## ZMO1667 Carboxyl-terminal protease, Zymomonas mobilis

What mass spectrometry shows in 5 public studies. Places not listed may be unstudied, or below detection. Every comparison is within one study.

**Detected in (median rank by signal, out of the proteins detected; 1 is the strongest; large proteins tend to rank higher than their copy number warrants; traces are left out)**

• cultured cells  no. 590 of 1500 (5 studies, 460 to 760)

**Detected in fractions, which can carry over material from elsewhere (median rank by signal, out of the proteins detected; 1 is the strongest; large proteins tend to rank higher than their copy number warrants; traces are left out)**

• cultured cells, culture medium  no. 280 of 1200 (1 study)

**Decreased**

• cellobiose-adapted growth vs glucose growth [extracellular fraction (culture supernatant) of Zymomonas mobilis ZM4 expressing Caulobacter crescentus glycosyl hydrolase GH3]: 2.3× (n=3)
• sucrose-adapted growth vs glucose growth [extracellular fraction (culture supernatant) of Zymomonas mobilis ZM4 expressing Caulobacter crescentus glycosyl hydrolase GH3]: 2× (n=3)
• 100% hydrolysate vs minimal medium [Zymomonas mobilis ZM4 cultures grown anaerobically]: 1.5× (n=3)